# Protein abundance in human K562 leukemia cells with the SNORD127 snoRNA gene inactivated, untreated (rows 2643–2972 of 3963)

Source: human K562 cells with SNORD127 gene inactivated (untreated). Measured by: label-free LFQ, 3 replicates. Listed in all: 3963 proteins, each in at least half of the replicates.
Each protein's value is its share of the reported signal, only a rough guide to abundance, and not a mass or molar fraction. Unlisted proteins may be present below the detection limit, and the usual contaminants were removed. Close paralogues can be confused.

- IST1 (IST1 homolog) [P53990]: 36 ppm
- ZNF22 (Zinc finger protein 22) [P17026]: 36 ppm
- MRPL15 (Large ribosomal subunit protein uL15m) [Q9P015]: 36 ppm
- FAM83A (Protein FAM83A) [Q86UY5]: 36 ppm
- MLH1 (DNA mismatch repair protein Mlh1) [P40692]: 36 ppm
- HPF1 (Histone PARylation factor 1) [Q9NWY4]: 36 ppm
- INTS7 (Integrator complex subunit 7) [Q9NVH2]: 36 ppm
- PEPD (Xaa-Pro dipeptidase) [P12955]: 36 ppm
- SEC24B (Protein transport protein Sec24B) [O95487]: 36 ppm
- POLA2 (DNA polymerase alpha subunit B) [Q14181]: 36 ppm
- EPHX1 (Epoxide hydrolase 1) [P07099]: 36 ppm
- NIPSNAP1 (Protein NipSnap homolog 1) [Q9BPW8]: 36 ppm
- SUMF2 (Inactive C-alpha-formylglycine-generating enzyme 2) [Q8NBJ7]: 36 ppm
- ENDOD1 (Endonuclease domain-containing 1 protein) [O94919]: 36 ppm
- EPHX2 (Bifunctional epoxide hydrolase 2) [P34913]: 36 ppm
- CFAP298 (Cilia- and flagella-associated protein 298) [P57076]: 36 ppm
- MTA1 (Metastasis-associated protein MTA1) [Q13330]: 36 ppm
- EMC3 (ER membrane protein complex subunit 3) [Q9P0I2]: 36 ppm
- NSUN5 (28S rRNA (cytosine-C(5))-methyltransferase) [Q96P11]: 36 ppm
- HMOX2 (Heme oxygenase 2) [P30519]: 36 ppm
- CBFA2T3 (Protein CBFA2T3) [O75081]: 36 ppm
- NDUFB10 (NADH dehydrogenase [ubiquinone] 1 beta subcomplex subunit 10) [O96000]: 36 ppm
- TDP2 (Tyrosyl-DNA phosphodiesterase 2) [O95551]: 36 ppm
- S100A11 (Protein S100-A11) [P31949]: 36 ppm
- HGH1 (Protein HGH1 homolog) [Q9BTY7]: 36 ppm
- CTDSPL2 (CTD small phosphatase-like protein 2) [Q05D32]: 36 ppm
- SPTB (Spectrin beta chain, erythrocytic) [P11277]: 36 ppm
- ATL2 (Atlastin-2) [Q8NHH9]: 36 ppm
- ARHGAP18 (Rho GTPase-activating protein 18) [Q8N392]: 36 ppm
- MCCC1 (Methylcrotonoyl-CoA carboxylase subunit alpha, mitochondrial) [Q96RQ3]: 36 ppm
- POLR3A (DNA-directed RNA polymerase III subunit RPC1) [O14802]: 36 ppm
- OXSM (3-oxoacyl-[acyl-carrier-protein] synthase, mitochondrial) [Q9NWU1]: 36 ppm
- DAB2 (Disabled homolog 2) [P98082]: 36 ppm
- CDC16 (Cell division cycle protein 16 homolog) [Q13042]: 35 ppm
- WDR6 (tRNA (34-2'-O)-methyltransferase regulator WDR6) [Q9NNW5]: 35 ppm
- WDR48 (WD repeat-containing protein 48) [Q8TAF3]: 35 ppm
- SPTLC2 (Serine palmitoyltransferase 2) [O15270]: 35 ppm
- BIRC6 (Dual E2 ubiquitin-conjugating enzyme/E3 ubiquitin-protein ligase BIRC6) [Q9NR09]: 35 ppm
- SLC35F2 (Solute carrier family 35 member F2) [Q8IXU6]: 35 ppm
- PRMT7 (Protein arginine N-methyltransferase 7) [Q9NVM4]: 35 ppm
- AVL9 (Late secretory pathway protein AVL9 homolog) [Q8NBF6]: 35 ppm
- CCDC124 (Coiled-coil domain-containing protein 124) [Q96CT7]: 35 ppm
- TFR2 (Transferrin receptor protein 2) [Q9UP52]: 35 ppm
- NFYB (Nuclear transcription factor Y subunit beta) [P25208]: 35 ppm
- ANKFY1 (Rabankyrin-5) [Q9P2R3]: 35 ppm
- PTER (N-acetyltaurine hydrolase) [Q96BW5]: 35 ppm
- DDX56 (Probable ATP-dependent RNA helicase DDX56) [Q9NY93]: 35 ppm
- BID (BH3-interacting domain death agonist) [P55957]: 35 ppm
- BRD3 (Bromodomain-containing protein 3) [Q15059]: 35 ppm
- KAT7 (Histone acetyltransferase KAT7) [O95251]: 35 ppm
- DLGAP5 (Disks large-associated protein 5) [Q15398]: 35 ppm
- RNASET2 (Ribonuclease T2) [O00584]: 35 ppm
- MFN2 (Mitofusin-2) [O95140]: 35 ppm
- DHX37 (Probable ATP-dependent RNA helicase DHX37) [Q8IY37]: 35 ppm
- ORC4 (Origin recognition complex subunit 4) [O43929]: 35 ppm
- PER3 (Period circadian protein homolog 3) [P56645]: 35 ppm
- DHX29 (ATP-dependent RNA helicase DHX29) [Q7Z478]: 35 ppm
- ARL15 (ADP-ribosylation factor-like protein 15) [Q9NXU5]: 35 ppm
- FASTKD5 (FAST kinase domain-containing protein 5, mitochondrial) [Q7L8L6]: 35 ppm
- LENG8 (Leukocyte receptor cluster member 8) [Q96PV6]: 35 ppm
- CASP9 (Caspase-9) [P55211]: 35 ppm
- ELOA (Elongin-A) [Q14241]: 35 ppm
- FBXO6 (F-box only protein 6) [Q9NRD1]: 35 ppm
- STXBP3 (Syntaxin-binding protein 3) [O00186]: 35 ppm
- CPT1A (Carnitine O-palmitoyltransferase 1, liver isoform) [P50416]: 35 ppm
- SCAF1 (Splicing factor, arginine/serine-rich 19) [Q9H7N4]: 35 ppm
- TAOK3 (Serine/threonine-protein kinase TAO3) [Q9H2K8]: 35 ppm
- TCF12 (Transcription factor 12) [Q99081]: 35 ppm
- SQLE (Squalene monooxygenase) [Q14534]: 35 ppm
- MRPL22 (Large ribosomal subunit protein uL22m) [Q9NWU5]: 35 ppm
- WDR62 (WD repeat-containing protein 62) [O43379]: 35 ppm
- SPART (Spartin) [Q8N0X7]: 35 ppm
- BRAT1 (Integrator complex assembly factor BRAT1) [Q6PJG6]: 35 ppm
- XAB2 (Pre-mRNA-splicing factor SYF1) [Q9HCS7]: 35 ppm
- CDC40 (Pre-mRNA-processing factor 17) [O60508]: 35 ppm
- GTF2B (Transcription initiation factor IIB) [Q00403]: 35 ppm
- RREB1 (Ras-responsive element-binding protein 1) [Q92766]: 34 ppm
- PDXP (Chronophin) [Q96GD0]: 34 ppm
- TSG101 (Tumor susceptibility gene 101 protein) [Q99816]: 34 ppm
- METTL5 (rRNA N(6)-adenosine-methyltransferase METTL5) [Q9NRN9]: 34 ppm
- DNAJC21 (DnaJ homolog subfamily C member 21) [Q5F1R6]: 34 ppm
- AP2A2 (AP-2 complex subunit alpha-2) [O94973]: 34 ppm
- DNAAF10 (Dynein axonemal assembly factor 10) [Q96MX6]: 34 ppm
- IKZF1 (DNA-binding protein Ikaros) [Q13422]: 34 ppm, seen in 2 of 3
- SRGAP2 (SLIT-ROBO Rho GTPase-activating protein 2) [O75044]: 34 ppm
- MAPK14 (Mitogen-activated protein kinase 14) [Q16539]: 34 ppm
- ARL6IP6 (ADP-ribosylation factor-like protein 6-interacting protein 6) [Q8N6S5]: 34 ppm
- TAB1 (TGF-beta-activated kinase 1 and MAP3K7-binding protein 1) [Q15750]: 34 ppm
- EZH2 (Histone-lysine N-methyltransferase EZH2) [Q15910]: 34 ppm
- PYGL (Glycogen phosphorylase, liver form) [P06737]: 34 ppm
- RNF214 (RING finger protein 214) [Q8ND24]: 34 ppm
- PDIA5 (Protein disulfide-isomerase A5) [Q14554]: 34 ppm
- MACROD1 (ADP-ribose glycohydrolase MACROD1) [Q9BQ69]: 34 ppm
- DRG2 (Developmentally-regulated GTP-binding protein 2) [P55039]: 34 ppm
- MORC3 (MORC family CW-type zinc finger protein 3) [Q14149]: 34 ppm
- AKAP1 (A-kinase anchor protein 1, mitochondrial) [Q92667]: 34 ppm
- PLS1 (Plastin-1) [Q14651]: 34 ppm
- CENPU (Centromere protein U) [Q71F23]: 34 ppm, seen in 2 of 3
- NDUFB9 (NADH dehydrogenase [ubiquinone] 1 beta subcomplex subunit 9) [Q9Y6M9]: 34 ppm, seen in 2 of 3
- GBF1 (Golgi-specific brefeldin A-resistance guanine nucleotide exchange factor 1) [Q92538]: 34 ppm
- GYS1 (Glycogen [starch] synthase, muscle) [P13807]: 34 ppm
- DCTPP1 (dCTP pyrophosphatase 1) [Q9H773]: 33 ppm
- ELP6 (Elongator complex protein 6) [Q0PNE2]: 33 ppm
- HDAC6 (Protein deacetylase HDAC6) [Q9UBN7]: 33 ppm
- UBE4A (Ubiquitin conjugation factor E4 A) [Q14139]: 33 ppm
- ANAPC1 (Anaphase-promoting complex subunit 1) [Q9H1A4]: 33 ppm
- PRIM2 (DNA primase large subunit) [P49643]: 33 ppm
- CD59 (CD59 glycoprotein) [P13987]: 33 ppm, seen in 2 of 3
- PTK2 (Focal adhesion kinase 1) [Q05397]: 33 ppm
- GOLGA2 (Golgin subfamily A member 2) [Q08379]: 33 ppm
- SHC1 (SHC-transforming protein 1) [P29353]: 33 ppm
- RFC3 (Replication factor C subunit 3) [P40938]: 33 ppm
- INTS13 (Integrator complex subunit 13) [Q9NVM9]: 33 ppm
- EPN1 (Epsin-1) [Q9Y6I3]: 33 ppm
- PLCG1 (1-phosphatidylinositol 4,5-bisphosphate phosphodiesterase gamma-1) [P19174]: 33 ppm
- ATP6V0D1 (V-type proton ATPase subunit d 1) [P61421]: 33 ppm
- STAU2 (Double-stranded RNA-binding protein Staufen homolog 2) [Q9NUL3]: 33 ppm
- DCUN1D5 (DCN1-like protein 5) [Q9BTE7]: 33 ppm
- CHAC2 (Glutathione-specific gamma-glutamylcyclotransferase 2) [Q8WUX2]: 33 ppm
- TRNT1 (CCA tRNA nucleotidyltransferase 1, mitochondrial) [Q96Q11]: 33 ppm
- ATP2B4 (Plasma membrane calcium-transporting ATPase 4) [P23634]: 33 ppm
- TXN2 (Thioredoxin, mitochondrial) [Q99757]: 33 ppm
- INTS3 (Integrator complex subunit 3) [Q68E01]: 33 ppm
- AAMP (Angio-associated migratory cell protein) [Q13685]: 33 ppm
- SPOUT1 (28S rRNA (uridine-N(3))-methyltransferase) [Q5T280]: 33 ppm, seen in 2 of 3
- RAP1GDS1 (Rap1 GTPase-GDP dissociation stimulator 1) [P52306]: 33 ppm
- PSAP (Prosaposin) [P07602]: 33 ppm
- POP1 (Ribonucleases P/MRP protein subunit POP1) [Q99575]: 33 ppm
- KPNA1 (Importin subunit alpha-5) [P52294]: 33 ppm
- RBX1 (E3 ubiquitin-protein ligase RBX1) [P62877]: 33 ppm
- WAPL (Wings apart-like protein homolog) [Q7Z5K2]: 33 ppm
- RTN4IP1 (NAD(P)H oxidoreductase RTN4IP1, mitochondrial) [Q8WWV3]: 33 ppm
- FKBP15 (FK506-binding protein 15) [Q5T1M5]: 33 ppm
- CDKN2AIP (CDKN2A-interacting protein) [Q9NXV6]: 33 ppm
- WASHC4 (WASH complex subunit 4) [Q2M389]: 33 ppm
- YTHDC2 (3'-5' RNA helicase YTHDC2) [Q9H6S0]: 33 ppm
- KIF15 (Kinesin-like protein KIF15) [Q9NS87]: 33 ppm
- PPHLN1 (Periphilin-1) [Q8NEY8]: 33 ppm
- RNF5 (E3 ubiquitin-protein ligase RNF5) [Q99942]: 32 ppm
- RNF40 (E3 ubiquitin-protein ligase BRE1B) [O75150]: 32 ppm
- EARS2 (Nondiscriminating glutamyl-tRNA synthetase EARS2, mitochondrial) [Q5JPH6]: 32 ppm
- PANK4 (4'-phosphopantetheine phosphatase) [Q9NVE7]: 32 ppm
- PPP1R18 (Phostensin) [Q6NYC8]: 32 ppm
- RSF1 (Remodeling and spacing factor 1) [Q96T23]: 32 ppm
- NKTR (NK-tumor recognition protein) [P30414]: 32 ppm
- MTPAP (Poly(A) RNA polymerase, mitochondrial) [Q9NVV4]: 32 ppm
- ERCC3 (General transcription and DNA repair factor IIH helicase/translocase subunit XPB) [P19447]: 32 ppm
- TMBIM1 (Protein lifeguard 3) [Q969X1]: 32 ppm, seen in 2 of 3
- LSM5 (U6 snRNA-associated Sm-like protein LSm5) [Q9Y4Y9]: 32 ppm, seen in 2 of 3
- METTL3 (N(6)-adenosine-methyltransferase catalytic subunit METTL3) [Q86U44]: 32 ppm
- DNAJC6 (Auxilin) [O75061]: 32 ppm
- MED14 (Mediator of RNA polymerase II transcription subunit 14) [O60244]: 32 ppm
- PUDP (Pseudouridine-5'-phosphatase) [Q08623]: 32 ppm
- RIPK1 (Receptor-interacting serine/threonine-protein kinase 1) [Q13546]: 32 ppm
- HS2ST1 (Heparan sulfate 2-O-sulfotransferase 1) [Q7LGA3]: 32 ppm
- MRPL19 (Large ribosomal subunit protein bL19m) [P49406]: 32 ppm
- TERF2IP (Telomeric repeat-binding factor 2-interacting protein 1) [Q9NYB0]: 32 ppm
- HIRA (Protein HIRA) [P54198]: 32 ppm
- UQCRB (Cytochrome b-c1 complex subunit 7) [P14927]: 32 ppm, seen in 2 of 3
- MT-ND1 (NADH-ubiquinone oxidoreductase chain 1) [P03886]: 32 ppm
- RPF1 (Ribosome production factor 1) [Q9H9Y2]: 32 ppm
- NIBAN2 (Protein Niban 2) [Q96TA1]: 32 ppm
- UPF2 (Regulator of nonsense transcripts 2) [Q9HAU5]: 32 ppm
- PDCD2 (Programmed cell death protein 2) [Q16342]: 32 ppm
- PURB (Transcriptional regulator protein Pur-beta) [Q96QR8]: 32 ppm, seen in 2 of 3
- SLC43A3 (Equilibrative nucleobase transporter 1) [Q8NBI5]: 32 ppm, seen in 2 of 3
- CDC42BPA (Serine/threonine-protein kinase MRCK alpha) [Q5VT25]: 32 ppm
- FXN (Frataxin, mitochondrial) [Q16595]: 32 ppm
- ASPH (Aspartyl/asparaginyl beta-hydroxylase) [Q12797]: 32 ppm
- MCMBP (Mini-chromosome maintenance complex-binding protein) [Q9BTE3]: 32 ppm
- CARS [E9PLP0]: 32 ppm
- TMEM106B (Transmembrane protein 106B) [Q9NUM4]: 32 ppm
- ESF1 (ESF1 homolog) [Q9H501]: 32 ppm
- DDX49 (Probable ATP-dependent RNA helicase DDX49) [Q9Y6V7]: 32 ppm
- RNF20 (E3 ubiquitin-protein ligase BRE1A) [Q5VTR2]: 32 ppm
- MRPS18A (Large ribosomal subunit protein mL66) [Q9NVS2]: 32 ppm
- MRPS27 (Small ribosomal subunit protein mS27) [Q92552]: 32 ppm
- NAA25 (N-alpha-acetyltransferase 25, NatB auxiliary subunit) [Q14CX7]: 32 ppm
- WASHC2C (WASH complex subunit 2C) [Q9Y4E1]: 32 ppm
- FN3KRP (Ketosamine-3-kinase) [Q9HA64]: 32 ppm
- TRMT5 (tRNA (guanine(37)-N(1))-methyltransferase) [Q32P41]: 31 ppm
- POLB (DNA polymerase beta) [P06746]: 31 ppm
- ANKZF1 (tRNA endonuclease ANKZF1) [Q9H8Y5]: 31 ppm
- NPC1 (NPC intracellular cholesterol transporter 1) [O15118]: 31 ppm
- DCTN4 (Dynactin subunit 4) [Q9UJW0]: 31 ppm
- SLBP (Histone RNA hairpin-binding protein) [Q14493]: 31 ppm
- LPCAT2 (Lysophosphatidylcholine acyltransferase 2) [Q7L5N7]: 31 ppm, seen in 2 of 3
- PTPN7 (Tyrosine-protein phosphatase non-receptor type 7) [P35236]: 31 ppm
- PIR (Pirin) [O00625]: 31 ppm
- ARHGAP6 (Rho GTPase-activating protein 6) [O43182]: 31 ppm
- TRIP12 (E3 ubiquitin-protein ligase TRIP12) [Q14669]: 31 ppm
- INPP1 (Inositol polyphosphate 1-phosphatase) [P49441]: 31 ppm, seen in 2 of 3
- MLLT11 (Protein AF1q) [Q13015]: 31 ppm
- CDC123 (Translation initiation factor eIF2 assembly protein) [O75794]: 31 ppm
- SPATS2L (SPATS2-like protein) [Q9NUQ6]: 31 ppm, seen in 2 of 3
- BUD31 (Protein BUD31 homolog) [P41223]: 31 ppm
- NIBAN1 (Protein Niban 1) [Q9BZQ8]: 31 ppm
- INTS9 (Integrator complex subunit 9) [Q9NV88]: 31 ppm
- GTF3C1 (General transcription factor 3C polypeptide 1) [Q12789]: 31 ppm
- CLP1 (Polyribonucleotide 5'-hydroxyl-kinase Clp1) [Q92989]: 31 ppm
- UTP6 (U3 small nucleolar RNA-associated protein 6 homolog) [Q9NYH9]: 31 ppm
- MRPS18B (Small ribosomal subunit protein mS40) [Q9Y676]: 31 ppm
- IDH3G (Isocitrate dehydrogenase [NAD] subunit gamma, mitochondrial) [P51553]: 31 ppm
- STX4 (Syntaxin-4) [Q12846]: 31 ppm
- CRK (Adapter molecule crk) [P46108]: 31 ppm
- GAK (Cyclin-G-associated kinase) [O14976]: 31 ppm
- ASCC1 (Activating signal cointegrator 1 complex subunit 1) [Q8N9N2]: 31 ppm
- PNKP (Bifunctional polynucleotide phosphatase/kinase) [Q96T60]: 31 ppm
- USP3 (Ubiquitin carboxyl-terminal hydrolase 3) [Q9Y6I4]: 31 ppm
- AGAP3 (Arf-GAP with GTPase, ANK repeat and PH domain-containing protein 3) [Q96P47]: 31 ppm
- NSUN6 (tRNA (cytosine(72)-C(5))-methyltransferase NSUN6) [Q8TEA1]: 31 ppm
- RING1 (E3 ubiquitin-protein ligase RING1) [Q06587]: 31 ppm
- SUN2 (SUN domain-containing protein 2) [Q9UH99]: 31 ppm
- PPP4R3A (Serine/threonine-protein phosphatase 4 regulatory subunit 3A) [Q6IN85]: 31 ppm
- MRPL35 (Large ribosomal subunit protein bL35m) [Q9NZE8]: 31 ppm
- EXOSC6 (Exosome complex component MTR3) [Q5RKV6]: 31 ppm
- GTF2H1 (General transcription factor IIH subunit 1) [P32780]: 31 ppm
- NCOA5 (Nuclear receptor coactivator 5) [Q9HCD5]: 31 ppm
- TEX264 (Testis-expressed protein 264) [Q9Y6I9]: 31 ppm
- MRM3 (rRNA methyltransferase 3, mitochondrial) [Q9HC36]: 31 ppm
- HMCES (Abasic site processing protein HMCES) [Q96FZ2]: 31 ppm
- SMARCAL1 (SWI/SNF-related matrix-associated actin-dependent regulator of chromatin subfamily A-like protein 1) [Q9NZC9]: 30 ppm
- TCAF1 (TRPM8 channel-associated factor 1) [Q9Y4C2]: 30 ppm
- KIF21A (Kinesin-like protein KIF21A) [Q7Z4S6]: 30 ppm
- C2orf49 (Ashwin) [Q9BVC5]: 30 ppm
- NIT2 (Omega-amidase NIT2) [Q9NQR4]: 30 ppm
- DCTN6 (Dynactin subunit 6) [O00399]: 30 ppm, seen in 2 of 3
- ALG5 (Dolichyl-phosphate beta-glucosyltransferase) [A0A7P0T882]: 30 ppm, seen in 2 of 3
- ARL3 (ADP-ribosylation factor-like protein 3) [P36405]: 30 ppm, seen in 2 of 3
- EHBP1L1 (EH domain-binding protein 1-like protein 1) [Q8N3D4]: 30 ppm
- INTS1 (Integrator complex subunit 1) [Q8N201]: 30 ppm
- SEC23IP (SEC23-interacting protein) [Q9Y6Y8]: 30 ppm
- YDJC (Carbohydrate deacetylase) [A8MPS7]: 30 ppm, seen in 2 of 3
- PARG (Poly(ADP-ribose) glycohydrolase) [Q86W56]: 30 ppm
- AMPD2 (AMP deaminase 2) [Q01433]: 30 ppm
- KIF20A (Kinesin-like protein KIF20A) [O95235]: 30 ppm
- TSEN15 (tRNA-splicing endonuclease subunit Sen15) [A0A2R8YEM0]: 30 ppm
- DHX8 (ATP-dependent RNA helicase DHX8) [Q14562]: 30 ppm
- GNAQ (Guanine nucleotide-binding protein G(q) subunit alpha) [P50148]: 30 ppm
- DIP2B (Disco-interacting protein 2 homolog B) [Q9P265]: 30 ppm
- TNPO2 (Transportin-2) [O14787]: 30 ppm
- PAXBP1 (PAX3- and PAX7-binding protein 1) [Q9Y5B6]: 30 ppm
- TLK1 (Serine/threonine-protein kinase tousled-like 1) [Q9UKI8]: 30 ppm
- VPS33B (Vacuolar protein sorting-associated protein 33B) [Q9H267]: 30 ppm
- TBK1 (Serine/threonine-protein kinase TBK1) [Q9UHD2]: 30 ppm
- DUSP12 (Dual specificity protein phosphatase 12) [Q9UNI6]: 30 ppm
- CWF19L1 (CWF19-like protein 1) [Q69YN2]: 30 ppm
- CNOT10 (CCR4-NOT transcription complex subunit 10) [Q9H9A5]: 30 ppm
- NT5C2 (Cytosolic purine 5'-nucleotidase) [P49902]: 30 ppm
- VPS18 (Vacuolar protein sorting-associated protein 18 homolog) [Q9P253]: 30 ppm
- RIOX2 (Ribosomal oxygenase 2) [Q8IUF8]: 30 ppm
- WNK1 (Serine/threonine-protein kinase WNK1) [Q9H4A3]: 30 ppm
- ERLIN1 (Erlin-1) [O75477]: 30 ppm
- ETFDH (Electron transfer flavoprotein-ubiquinone oxidoreductase, mitochondrial) [Q16134]: 30 ppm
- RPAP1 (RNA polymerase II-associated protein 1) [Q9BWH6]: 30 ppm
- VRK2 (Serine/threonine-protein kinase VRK2) [Q86Y07]: 30 ppm
- MRPL41 (Large ribosomal subunit protein mL41) [Q8IXM3]: 30 ppm
- NCK1 (SH2/SH3 adapter protein NCK1) [P16333]: 29 ppm
- CORO2A (Coronin-2A) [Q92828]: 29 ppm
- NFIC (Nuclear factor 1 C-type) [P08651]: 29 ppm
- DCUN1D1 (DCN1-like protein 1) [Q96GG9]: 29 ppm
- ORC2 (Origin recognition complex subunit 2) [Q13416]: 29 ppm
- MPG (DNA-3-methyladenine glycosylase) [P29372]: 29 ppm
- VAMP8 (Vesicle-associated membrane protein 8) [Q9BV40]: 29 ppm
- ARMC6 (Armadillo repeat-containing protein 6) [Q6NXE6]: 29 ppm
- SPC25 (Kinetochore protein Spc25) [Q9HBM1]: 29 ppm
- ATP11C (Phospholipid-transporting ATPase IG) [Q8NB49]: 29 ppm
- GLUD2 (Glutamate dehydrogenase 2, mitochondrial) [P49448]: 29 ppm
- LEMD3 (Inner nuclear membrane protein Man1) [Q9Y2U8]: 29 ppm
- CUL4A (Cullin-4A) [Q13619]: 29 ppm
- LYPLA2 (Acyl-protein thioesterase 2) [O95372]: 29 ppm
- FAR1 (Fatty acyl-CoA reductase 1) [Q8WVX9]: 29 ppm
- MRPS23 (Small ribosomal subunit protein mS23) [Q9Y3D9]: 29 ppm
- ICAM2 (Intercellular adhesion molecule 2) [P13598]: 29 ppm
- AAR2 (Protein AAR2 homolog) [Q9Y312]: 29 ppm
- CTNNA1 (Catenin alpha-1) [P35221]: 29 ppm
- NUP42 (Nucleoporin NUP42) [O15504]: 29 ppm
- GLG1 (Golgi apparatus protein 1) [Q92896]: 29 ppm
- GTPBP10 (GTP-binding protein 10) [A4D1E9]: 29 ppm
- BAZ2A (Bromodomain adjacent to zinc finger domain protein 2A) [Q9UIF9]: 29 ppm
- MRPS12 (Small ribosomal subunit protein uS12m) [O15235]: 29 ppm, seen in 2 of 3
- RBM6 (RNA-binding protein 6) [P78332]: 29 ppm
- PRCP (Lysosomal Pro-X carboxypeptidase) [P42785]: 29 ppm
- REEP6 (Receptor expression-enhancing protein 6) [Q96HR9]: 29 ppm
- TPD52L1 (Tumor protein D53) [Q16890]: 29 ppm
- VPS11 (Vacuolar protein sorting-associated protein 11 homolog) [Q9H270]: 29 ppm
- NEK9 (Serine/threonine-protein kinase Nek9) [Q8TD19]: 29 ppm
- DBI (Acyl-CoA-binding protein) [P07108]: 29 ppm
- ZMYM4 (Zinc finger MYM-type protein 4) [Q5VZL5]: 29 ppm
- BABAM2 (BRISC and BRCA1-A complex member 2) [Q9NXR7]: 29 ppm, seen in 2 of 3
- ARL6IP5 (PRA1 family protein 3) [O75915]: 29 ppm
- NDC80 (Kinetochore protein NDC80 homolog) [O14777]: 29 ppm
- MAP1S (Microtubule-associated protein 1S) [Q66K74]: 29 ppm
- MAGED2 (Melanoma-associated antigen D2) [Q9UNF1]: 29 ppm
- TBCC (Tubulin-specific chaperone C) [Q15814]: 29 ppm
- POMP (Proteasome maturation protein) [Q9Y244]: 29 ppm
- ZC3H13 (Zinc finger CCCH domain-containing protein 13) [Q5T200]: 29 ppm
- VAC14 (Protein VAC14 homolog) [Q08AM6]: 29 ppm
- ACADS (Short-chain specific acyl-CoA dehydrogenase, mitochondrial) [P16219]: 29 ppm
- CLPTM1 (Putative lipid scramblase CLPTM1) [O96005]: 29 ppm
- UFC1 (Ubiquitin-fold modifier-conjugating enzyme 1) [Q9Y3C8]: 29 ppm, seen in 2 of 3
- MVK (Mevalonate kinase) [Q03426]: 29 ppm
- ARIH2 (E3 ubiquitin-protein ligase ARIH2) [O95376]: 29 ppm
- INTS14 (Integrator complex subunit 14) [Q96SY0]: 29 ppm
- GSK3B (Glycogen synthase kinase-3 beta) [P49841]: 29 ppm
- UTP11 (Probable U3 small nucleolar RNA-associated protein 11) [Q9Y3A2]: 29 ppm
- RRBP1 (Ribosome-binding protein 1) [Q9P2E9]: 29 ppm
- ERGIC1 (Endoplasmic reticulum-Golgi intermediate compartment protein 1) [Q969X5]: 29 ppm
- EML3 (Echinoderm microtubule-associated protein-like 3) [Q32P44]: 29 ppm
- GOLT1B (Vesicle transport protein GOT1B) [Q9Y3E0]: 29 ppm
- CAMK2G/CAMK2B (Calcium/calmodulin-dependent protein kinase type II subunit gamma) [Q13555]: 28 ppm
- PYGB (Glycogen phosphorylase, brain form) [P11216]: 28 ppm
- FOXK2 (Forkhead box protein K2) [Q01167]: 28 ppm
- LNPK (Endoplasmic reticulum junction formation protein lunapark) [Q9C0E8]: 28 ppm
- SCAF11 (Protein SCAF11) [Q99590]: 28 ppm
- ELL (RNA polymerase II elongation factor ELL) [P55199]: 28 ppm
- CMSS1 (Protein CMSS1) [Q9BQ75]: 28 ppm
- TMX3 (Protein disulfide-isomerase TMX3) [Q96JJ7]: 28 ppm
- CNOT11 (CCR4-NOT transcription complex subunit 11) [Q9UKZ1]: 28 ppm
- HSDL1 (Inactive hydroxysteroid dehydrogenase-like protein 1) [Q3SXM5]: 28 ppm
- NDUFAF2 (NADH dehydrogenase [ubiquinone] 1 alpha subcomplex assembly factor 2) [Q8N183]: 28 ppm
- SCYL2 (SCY1-like protein 2) [Q6P3W7]: 28 ppm
- ZNF24 (Zinc finger protein 24) [P17028]: 28 ppm
- ARPC5L (Actin-related protein 2/3 complex subunit 5-like protein) [Q9BPX5]: 28 ppm
- LEMD2 (LEM domain-containing protein 2) [Q8NC56]: 28 ppm
- OARD1 (ADP-ribose glycohydrolase OARD1) [Q9Y530]: 28 ppm
- SLC35B2 (Adenosine 3'-phospho 5'-phosphosulfate transporter 1) [Q8TB61]: 28 ppm
- ABRAXAS2 (BRISC complex subunit Abraxas 2) [Q15018]: 28 ppm
- PAK4 (Serine/threonine-protein kinase PAK 4) [O96013]: 28 ppm
- CTU1 (Cytoplasmic tRNA 2-thiolation protein 1) [Q7Z7A3]: 28 ppm